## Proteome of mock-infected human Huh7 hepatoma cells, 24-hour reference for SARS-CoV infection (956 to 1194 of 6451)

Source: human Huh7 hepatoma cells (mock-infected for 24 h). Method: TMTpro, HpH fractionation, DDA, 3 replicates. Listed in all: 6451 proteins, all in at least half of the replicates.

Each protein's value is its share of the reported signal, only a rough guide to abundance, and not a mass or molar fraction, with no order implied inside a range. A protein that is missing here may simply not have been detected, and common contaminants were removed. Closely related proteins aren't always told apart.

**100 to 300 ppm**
* AARS2
* ABCF2
* ACADM
* ACSF2
* ACTL6A
* ACY1
* AGL
* AHCTF1
* AKR1A1
* ALDH1B1
* ALDH3A2
* ALDH5A1
* ALDH9A1
* ANP32E
* AP3B1
* AP3D1
* ARHGEF2
* ARPC4
* ATP1B3
* ATP5IF1
* ATP6V1B2
* BAG6
* BAIAP2L1
* BRIX1
* CASK
* CCDC86
* CD2AP
* CDC42
* CERS2
* CHCHD3
* CIAPIN1
* CLGN
* CLIC4
* CLIP1
* CLPTM1
* CNN2
* COLGALT1
* COPS2
* COPS4
* CPOX
* CRNKL1
* CTBP1
* CTNNBL1
* CTPS1
* CTSB
* CUL1
* CUL3
* CYB5B
* DAP3
* DDX39B
* DIDO1
* DNAJA3
* DNAJC3
* DNM1L
* DPM1
* DPP4
* DYNC1I2
* EDC4
* EEF1E1
* EIF1AX
* EIF3H
* EIF4E
* EIF5
* ELOB
* ELP1
* EML4
* ENAH
* ERGIC1
* ERMP1
* EWSR1
* FAM151A
* FANCI
* FDFT1
* FKBP5
* FLII
* FTSJ3
* GAK
* GATAD2A
* GEMIN5
* GGH
* GLB1
* GLO1
* GNL3
* GOLGA2
* GRHPR
* GTF3C1
* H1-10
* H2AC20
* HDGFL2
* HELLS
* HIBCH
* HMGA1
* IDH3B
* IGF2R
* IK
* IPO9
* IVD
* KDM1A
* KDM3B
* KIF4A
* LAMC1
* LRRC47
* MAGED2
* MMUT
* MOGS
* MRPL37
* MRPS22
* MTDH
* MTOR
* MYO1C
* NAMPT
* NAP1L1
* NCAPD2
* NCBP1
* NCLN
* NDUFA9
* NDUFV1
* NIPBL
* NLN
* NOC2L
* NRDC
* NSUN2
* NUFIP2
* NUP107
* NUP153
* NUP54
* OGT
* P4HA2
* PAFAH1B1
* PCBP1
* PFAS
* PFKL
* PGAM5
* PIR
* PLIN3
* PLOD1
* PMPCB
* POLD1
* POLDIP2
* POLDIP3
* POLR1A
* POLR2B
* PON2
* PPM1G
* PPP1R10
* PPP1R12A
* PPP6R3
* PQBP1
* PRPF31
* PRPF4
* PRPS1
* PRXL2A
* PSMB2
* PSMD7
* PSME3
* PTGES2
* PTPRF
* PUS7
* PYCR2
* RAB3GAP2
* RAB8B
* RBM10
* RBM12
* RBM25
* RBM6
* RCC2
* RFC4
* RHOA
* RIC8A
* ROCK1
* ROCK2
* RPL24
* RPL27A
* RPS12
* RPS15
* RRP15
* SAFB
* SAFB2
* SARDH
* SARS1
* SCARB1
* SCARB2
* SEC16A
* SEC22B
* SEC23IP
* SEC61A1
* SKIC8
* SLC25A11
* SLC39A14
* SLC7A2
* SLIRP
* SLTM
* SMARCC1
* SMARCC2
* SNRPA
* SNRPB2
* SNW1
* SORD
* SQLE
* SRP54
* SRPRB
* SRSF7
* SSR4
* STAT1
* STOM
* SUMO1
* SYMPK
* TARDBP
* TCAF1
* TECR
* THOC1
* TM9SF3
* TM9SF4
* TMOD3
* TMX1
* TNKS1BP1
* TOMM40
* TP53BP1
* TSFM
* TWF1
* TXNDC12
* TXNRD1
* U2SURP
* UBA6
* UBE2L3
* UBE2N
* USP10
* USP24
* VAPB
* VAT1
* VPS35
* VRK1
* VWA8
* WDR36
* XPO7
* YBX1
* YTHDC1
* YWHAB
* ZC3H15